FAHFA 20:3_18:0;O

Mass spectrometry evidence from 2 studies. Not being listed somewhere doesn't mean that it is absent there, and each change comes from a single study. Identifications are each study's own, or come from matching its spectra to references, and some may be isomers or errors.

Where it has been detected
whole body (Haemonchus contortus)  1 study
intestinal lumen (Homo sapiens)  1 study
stool (Homo sapiens)  1 study